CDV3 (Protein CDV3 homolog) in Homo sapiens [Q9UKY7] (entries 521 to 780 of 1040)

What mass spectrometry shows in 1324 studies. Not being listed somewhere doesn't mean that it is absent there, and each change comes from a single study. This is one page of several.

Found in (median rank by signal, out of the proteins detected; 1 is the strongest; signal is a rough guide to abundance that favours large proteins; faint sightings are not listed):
- iPSC-derived cortical neurons  no. 1500 of 5500 (2 studies, 1200 to 1800)
- JHOC-5 cells  no. 1700 of 6900 (2 studies, 310 to 3100)
- OCI-AML3 cells  no. 1300 of 4300 (3 studies, 690 to 2500)
- oral squamous cell carcinoma tissue  no. 840 of 1700 (1 study)
- UMRC-2 cells  no. 1000 of 2400 (1 study)
- meibomian gland carcinoma cells  no. 1300 of 3800 (1 study)
- CD34+ bone marrow cells  no. 1300 of 4100 (1 study)
- THP-1 macrophages (Homo sapiens with Vaccinia virus)  no. 1700 of 7200 (1 study)
- HFFF2 cells (Homo sapiens with Human betaherpesvirus 5)  no. 1700 of 6800 (1 study)
- UM-UC-3 cells  no. 1300 of 4100 (2 studies, 860 to 1800)
- KCNR cells  no. 1900 of 8700 (1 study)
- HEK293T cells (Homo sapiens with Severe acute respiratory syndrome coronavirus 2)  no. 1500 of 5200 (1 study)
- OE33 cells  no. 1400 of 4600 (2 studies, 880 to 1900)
- prostate tumor xenograft  no. 800 of 1500 (1 study)
- intrahepatic cholangiocarcinoma cell lines  no. 1100 of 2700 (1 study)
- Mast97 cells  no. 2000 of 8700 (1 study)
- menstrual blood-derived mesenchymal stem cells  no. 750 of 1300 (1 study)
- motor cortex  no. 1200 of 3000 (1 study)
- skeletal muscle  no. 1200 of 3600 (6 studies, 1100 to 1900)
- tonsil  no. 1300 of 3600 (2 studies, 1100 to 1400)
- OMM2.3 cells  no. 1200 of 3300 (1 study)
- left atrial appendage  no. 980 of 2200 (1 study)
- osteoblasts  no. 1800 of 7100 (1 study)
- SGBS preadipocytes  no. 1100 of 2600 (1 study)
- MAST109 cells  no. 2000 of 8700 (1 study)
- CuFi-5 cells  no. 1300 of 3700 (1 study)
- neutrophils  no. 1200 of 3000 (4 studies, 130 to 2300)
- A549 cells (Homo sapiens with Influenza A virus)  no. 1800 of 7100 (4 studies, 950 to 2700)
- intermediate monocytes  no. 1400 of 4100 (1 study)
- lung microvascular endothelial cells  no. 1400 of 4600 (1 study)
- H4 cells  no. 1500 of 5100 (1 study)
- PSN1 cells  no. 2000 of 8900 (1 study)
- iPSC-derived podocytes  no. 1200 of 3400 (1 study)
- NCI-H838 cells  no. 1200 of 3100 (1 study)
- iPSC-derived cardiomyocyte differentiation culture  no. 1400 of 4400 (1 study)
- circulating osteoprogenitor cells  no. 1200 of 2900 (1 study)
- Huh7 cells (Homo sapiens with Dengue virus)  no. 920 of 1800 (1 study)
- cardiac microtissue  no. 1200 of 3300 (1 study)
- cartilage chondrocytes  no. 1200 of 3100 (1 study)
- transplanted colon organoids  no. 1500 of 4700 (1 study)
- C-33 A cells  no. 800 of 1400 (1 study)
- A549 cells (Homo sapiens with Influenza B virus)  no. 1600 of 5300 (1 study)
- H460 cells  no. 1500 of 4800 (2 studies, 860 to 2200)
- HepaRG cells  no. 1000 of 2200 (2 studies, 940 to 1100)
- enteroids  no. 1700 of 6300 (1 study)
- lymph node perfusate  no. 850 of 1500 (1 study)
- frontal cortex  no. 1400 of 4100 (3 studies, 1200 to 2000)
- cervical squamous cell carcinoma cells  no. 1800 of 6300 (1 study)
- medulloblastoma  no. 1900 of 7700 (2 studies, 1700 to 2100)
- Hep3B2.1-7 cells  no. 1800 of 6600 (1 study)
- QH cells  no. 1300 of 3500 (1 study)
- breast tumor  no. 1300 of 3700 (8 studies, middle half 930 to 1500)
- WM239A cells  no. 1900 of 7200 (1 study)
- chronic lymphocytic leukemia cells  no. 1400 of 3800 (3 studies, 490 to 1900)
- colorectal tumor  no. 1400 of 4000 (5 studies, 1200 to 3200)
- DKFZ-BT66 cells  no. 1700 of 5700 (1 study)
- hepatocyte spheroids  no. 1300 of 3200 (3 studies, 1200 to 1500)
- pheochromocytoma cells  no. 1400 of 3600 (1 study)
- kidney tubulointerstitium  no. 1900 of 6800 (1 study)
- embryoid bodies  no. 1900 of 7200 (1 study)
- pancreatic β-like cell spheroids  no. 1100 of 2400 (1 study)
- adipocytes  no. 1400 of 3700 (2 studies, 1300 to 1500)
- premotor cortex  no. 1400 of 3700 (1 study)
- epidermal keratinocytes  no. 1200 of 2600 (2 studies, 660 to 1600)
- pancreatic stellate cells  no. 1200 of 2600 (2 studies, 290 to 2000)
- A549 cells (Homo sapiens with Simian adenovirus Y25 with Severe acute respiratory syndrome coronavirus 2)  no. 1800 of 6400 (1 study)
- iPSC-derived cardiomyocytes  no. 1300 of 3300 (7 studies, 590 to 2400)
- 3D bone model  no. 1300 of 3300 (1 study)
- iPSC-derived neuronal cells  no. 2000 of 7600 (1 study)
- NB1 cells  no. 2100 of 8300 (2 studies, 1800 to 2400)
- HEK293A cells  no. 1500 of 4400 (1 study)
- duodenum  no. 790 of 1200 (1 study)
- midbrain organoids  no. 1500 of 4400 (2 studies, 1300 to 1800)
- SCC-25 cells  no. 1300 of 3300 (1 study)
- internal thoracic artery endothelial cells  no. 1300 of 3000 (1 study)
- liver spheroids  no. 1800 of 5900 (1 study)
- brain organoids (Homo sapiens with Oropouche virus)  no. 1700 of 5200 (1 study)
- carotid atherosclerotic plaque  no. 1600 of 4400 (1 study)
- ML-2 cells  no. 1800 of 5800 (1 study)
- jejunal enteroids  no. 1900 of 6700 (1 study)
- hippocampal graft (Homo sapiens with Mus musculus)  no. 2100 of 7600 (1 study)
- skeletal muscle fibers  no. 1300 of 2800 (2 studies, 420 to 2100)
- anterior lens capsule  no. 1800 of 5500 (1 study)
- HCCLM3 cells  no. 1800 of 5800 (1 study)
- paraganglioma  no. 1400 of 3500 (1 study)
- cancer cell lines  no. 2000 of 6900 (2 studies, 1400 to 2600)
- 1BR3-hTERT cells  no. 2100 of 7400 (1 study)
- SiHa cells  no. 920 of 1400 (1 study)
- aortic valve  no. 1500 of 3800 (1 study)
- AML cells  no. 1900 of 5800 (4 studies, 670 to 2100)
- diffuse intrinsic pontine glioma cells  no. 1500 of 3800 (1 study)
- A549 cells (Homo sapiens with Human adenovirus C serotype 5)  no. 1800 of 5600 (1 study)
- PC-3 and PC-3M cells  no. 1300 of 2600 (1 study)
- visceral adipose tissue  no. 980 of 1600 (1 study)
- SW480 and SW620 cells  no. 1500 of 3700 (1 study)
- adipose-derived stem cells  no. 1400 of 3100 (1 study)
- Hs 578T cells  no. 1800 of 5600 (2 studies, 730 to 3000)
- endothelial cells  no. 1600 of 4300 (1 study)
- Tig120 fibroblasts  no. 1500 of 3500 (1 study)
- organotypic epidermis  no. 2000 of 6700 (1 study)
- Ewing sarcoma xenograft tumors (Homo sapiens with Mus musculus)  no. 1900 of 5600 (1 study)
- SiHa cells (Homo sapiens with Human papillomavirus type 16)  no. 1600 of 3900 (1 study)
- exocrine pancreas parenchyma  no. 1900 of 5900 (1 study)
- skin-derived mast cells  no. 1600 of 4100 (1 study)
- HCC1937 cells  no. 1600 of 4100 (1 study)
- KM12SM cells  no. 2100 of 6700 (1 study)
- LNCaP-abl cells  no. 1100 of 1900 (1 study)
- pancreatic duct-like organoids  no. 1800 of 5200 (2 studies, 1600 to 2000)
- acute myeloid leukemia cells  no. 1700 of 4300 (1 study)
- low-density neutrophils  no. 1500 of 3200 (1 study)
- prostate cancer organoids  no. 2200 of 7100 (1 study)
- peripheral blood AML blasts  no. 1900 of 5500 (1 study)
- macrophages  no. 1600 of 3900 (1 study)
- vertebra  no. 2000 of 5700 (1 study)
- breast cell lines  no. 1300 of 2300 (1 study)
- HFF-1 cells (Homo sapiens with Monkeypox virus)  no. 1400 of 3000 (1 study)
- hepatocytes  no. 1700 of 4300 (6 studies, 1200 to 3700)
- tear fluid  no. 1500 of 3200 (2 studies, 1100 to 1800)
- WaGa cells (Homo sapiens with Merkel cell polyomavirus)  no. 1700 of 4200 (1 study)
- endometrium  no. 1700 of 4000 (1 study)
- TIG-3 cells  no. 2200 of 6700 (1 study)
- sonicate fluid  no. 1100 of 1900 (2 studies, 580 to 1700)
- glomerulus  no. 1100 of 1800 (1 study)
- colon mucosa  no. 1500 of 3300 (3 studies, 1300 to 2400)
- induced neurons  no. 2100 of 5900 (5 studies, 1400 to 3000)
- amnion  no. 1200 of 2100 (1 study)
- kidney cortex  no. 1500 of 3100 (1 study)
- CD8+ T cell clones  no. 1400 of 2800 (1 study)
- intestinal epithelial cell monolayers  no. 2000 of 5500 (1 study)
- prostate  no. 1900 of 4700 (2 studies, 1700 to 2000)
- SNU-423 cells  no. 2200 of 6600 (1 study)
- iPS cells  no. 1800 of 4300 (3 studies, 900 to 2000)
- nasal epithelium ALI culture (Homo sapiens with Severe acute respiratory syndrome coronavirus 2)  no. 1800 of 4300 (1 study)
- nasal epithelium ALI culture  no. 1800 of 4300 (1 study)
- jejunal enterocytes  no. 2200 of 6200 (1 study)
- pericytes  no. 2200 of 6500 (1 study)
- granulosa cells  no. 1800 of 4000 (4 studies, 920 to 2300)
- MEL202 R625G-DEG cells  no. 2500 of 7900 (1 study)
- left ventricle  no. 2000 of 5000 (5 studies, 1200 to 3400)
- pancreatic stroma  no. 2100 of 5300 (1 study)
- cerebral cortex  no. 2100 of 5500 (4 studies, 1800 to 2800)
- D283 Med cells  no. 2800 of 9600 (1 study)
- 2102Ep cells  no. 1600 of 3200 (1 study)
- brown adipocytes  no. 1600 of 3100 (1 study)
- cortical neurons  no. 1300 of 2200 (1 study)
- Flp-In T-REx 293 cells  no. 2600 of 8300 (1 study)
- MFM223 and MDA-MB-231 cells  no. 2400 of 6900 (1 study)
- soleus muscle  no. 2000 of 4700 (2 studies, 1700 to 2300)
- pancreatic cancer cells  no. 2300 of 6300 (3 studies, 970 to 2600)
- testis  no. 2200 of 5700 (1 study)
- A673 cells  no. 2300 of 5900 (2 studies, 1800 to 2700)
- right atrium  no. 2100 of 5200 (2 studies, 2000 to 2300)
- 92-1 cells  no. 1600 of 2900 (1 study)
- pleura  no. 2200 of 5500 (1 study)
- oocytes  no. 1300 of 1900 (1 study)
- heart left ventricle  no. 2000 of 4300 (4 studies, 1200 to 2100)
- air-liquid interface bronchial epithelial cultures (Homo sapiens with Rhinovirus C)  no. 1300 of 1900 (1 study)
- cortical organoids  no. 2100 of 4900 (3 studies, 1100 to 2400)
- neural stem cells  no. 2800 of 8400 (2 studies, 1700 to 3900)
- liver  no. 2100 of 4800 (14 studies, middle half 1900 to 2500)
- brain  no. 2000 of 4500 (2 studies, 1700 to 2400)
- hepatic stellate cells  no. 2500 of 6400 (1 study)
- CD4+ CAR-T cells  no. 2200 of 5100 (1 study)
- myocardium  no. 2400 of 6000 (1 study)
- OV231 cells  no. 2600 of 7200 (1 study)
- dermal microvascular endothelial cells  no. 2500 of 6700 (2 studies, 1900 to 3200)
- skin  no. 1800 of 3600 (6 studies, 490 to 3100)
- LNCaP cells  no. 2400 of 6000 (7 studies, 960 to 3300)
- jejunal mucosa  no. 2500 of 6400 (1 study)
- thyroid  no. 1400 of 2200 (1 study)
- fibroblasts (Homo sapiens with Human betaherpesvirus 5)  no. 2600 of 6900 (1 study)
- astrocytes (Homo sapiens with Severe acute respiratory syndrome coronavirus 2)  no. 2300 of 5600 (1 study)
- ascending colon  no. 1500 of 2300 (1 study)
- pancreatic ductal adenocarcinoma xenograft (Homo sapiens with Mus musculus)  no. 1700 of 2800 (1 study)
- esophageal epithelium  no. 1600 of 2500 (1 study)
- ovarian carcinoma  no. 2100 of 4400 (1 study)
- substantia nigra  no. 1800 of 3200 (2 studies, 1000 to 2600)
- placental villi  no. 1800 of 3200 (1 study)
- colon submucosa/wall  no. 1800 of 3000 (1 study)
- urothelial tumoroids  no. 2000 of 3800 (1 study)
- skull  no. 2300 of 5100 (1 study)
- KM12 cells  no. 2400 of 5500 (2 studies, 2200 to 2700)
- pancreatic neuroendocrine neoplasm  no. 2700 of 7000 (1 study)
- prefrontal cortex  no. 2300 of 5100 (2 studies, 720 to 3900)
- urothelial tumor cells  no. 2000 of 3700 (1 study)
- KM12C cells  no. 2700 of 6800 (1 study)
- entorhinal cortex  no. 2300 of 4800 (1 study)
- cancer-associated fibroblasts  no. 2700 of 6700 (2 studies, 1400 to 4000)
- PEO1 cells  no. 2600 of 6300 (1 study)
- pluripotent stem cell-derived neurons  no. 2100 of 4100 (1 study)
- fibroblastic foci  no. 1700 of 2700 (1 study)
- placental villi (Homo sapiens with Zika virus)  no. 1900 of 3200 (1 study)
- gingival crevicular fluid (Homo sapiens with microbial community)  no. 1700 of 2500 (1 study)
- pancreatic tumor epithelium  no. 1900 of 3200 (1 study)
- anus  no. 1700 of 2600 (1 study)
- stem cell-derived cardiomyocyte aggregates  no. 2100 of 4000 (1 study)
- muscle-tendon tissue  no. 1900 of 3000 (1 study)
- T2 cells  no. 2400 of 4700 (1 study)
- ileum  no. 2100 of 3500 (1 study)
- LN-229 cells  no. 1900 of 2900 (1 study)
- mesangial cells  no. 2900 of 6800 (1 study)
- astrocytes (Homo sapiens with Human immunodeficiency virus 1 with Severe acute respiratory syndrome coronavirus 2)  no. 2700 of 5600 (1 study)
- induced hepatocytes  no. 2700 of 5900 (1 study)
- honeycomb cyst airway  no. 2100 of 3500 (1 study)
- left atrium  no. 2600 of 5300 (1 study)
- high-grade glioma  no. 2500 of 4600 (1 study)
- OECM-1 cells  no. 3000 of 6700 (1 study)
- A549-hACE2 cells (Homo sapiens with Severe acute respiratory syndrome coronavirus 2)  no. 3100 of 6700 (1 study)
- heart  no. 2400 of 4200 (1 study)
- proximal tubular epithelial cells  no. 3000 of 6400 (1 study)
- interventricular septum  no. 2800 of 5400 (1 study)
- MKL-1 cells (Homo sapiens with Merkel cell polyomavirus)  no. 2400 of 3900 (1 study)
- white matter  no. 2700 of 5200 (2 studies, 1800 to 3700)
- A549-hACE2 cells  no. 3100 of 6700 (1 study)
- perirhinal cortex  no. 2700 of 4900 (1 study)
- HepAD38 cells  no. 2600 of 4400 (1 study)
- NCI-H660 cells  no. 3800 of 9500 (1 study)
- PeTa cells  no. 2400 of 3700 (1 study)
- HFFF-TERT fibroblasts (Homo sapiens with human cytomegalovirus)  no. 3000 of 5800 (1 study)
- bone marrow stromal stem cells  no. 2400 of 3700 (1 study)
- breast  no. 3300 of 6600 (2 studies, 1900 to 4700)
- stratum corneum  no. 2400 of 3500 (1 study)
- patient-derived tumoroids  no. 3400 of 6600 (1 study)
- cerebellum  no. 2600 of 3800 (1 study)
- MUTZ-3 cells  no. 2700 of 4200 (1 study)
- CA1 region of hippocampus  no. 3100 of 5300 (1 study)
- MDA-MB-231-LM2 cells  no. 3300 of 5600 (1 study)
- MDA-MB-415 cells  no. 2800 of 4000 (1 study)
- differentiated neural progenitor cells  no. 3500 of 5900 (1 study)
- synovial membrane  no. 3900 of 7000 (1 study)
- iPSC-derived cardiac cells  no. 3900 of 6800 (1 study)
- placenta barrier model  no. 4000 of 7000 (1 study)
- pelvis  no. 3600 of 5400 (1 study)
- SCaBER cells  no. 3800 of 5400 (1 study)
- IMR-90 cells  no. 4500 of 7500 (1 study)
- cultured adipocytes  no. 4100 of 6000 (1 study)
- skin tumor  no. 4300 of 6500 (1 study)
- N/TERT-1 keratinocytes  no. 4600 of 6900 (1 study)
- hESC-derived organoids  no. 4800 of 7200 (1 study)
- thoracic aorta  no. 4700 of 6800 (1 study)

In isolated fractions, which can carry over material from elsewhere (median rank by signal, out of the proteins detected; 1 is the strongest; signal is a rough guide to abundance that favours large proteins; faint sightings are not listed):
- UL3 cells, acid-soluble proteins  no. 45 of 340 (1 study)
- iPSC-derived motor neurons, synaptosomes  no. 150 of 3300 (1 study)
- SW480 cells, culture medium  no. 310 of 5100 (1 study)
- MDA-MB-231 cells, cytosol  no. 340 of 4200 (1 study)
- stomach, ultrafiltrate below 10 kDa  no. 220 of 1700 (1 study)
- MDA-MB-231 cells, perchloric acid-soluble fraction  no. 120 of 540 (1 study)
- PANC-1 cells, culture medium  no. 330 of 2800 (1 study)
- MCF-7 cells, culture medium  no. 170 of 580 (1 study)
- pancreatic ductal adenocarcinoma cells, secretome  no. 380 of 3100 (1 study)
- colorectal cancer cell lines, culture medium  no. 450 of 4100 (1 study)
- BLaER1 cells, chromatin  no. 490 of 4800 (1 study)
- fibroblasts, culture medium  no. 320 of 1700 (1 study)
- hippocampus, lysis buffer extract  no. 510 of 4300 (1 study)
- hippocampus, extracellular vesicles  no. 230 of 870 (1 study)
- myotubes, culture medium  no. 400 of 2500 (1 study)
- breast cancer cell lines, culture medium  no. 300 of 1500 (1 study)
- glioblastoma cells, culture medium  no. 390 of 2300 (2 studies, 380 to 400)
- pancreatic cancer cell lines, culture medium  no. 530 of 4100 (1 study)
- LS1034 cells, culture medium  no. 630 of 5700 (1 study)
- MIA PaCa-2 cells, soluble fraction  no. 370 of 2000 (1 study)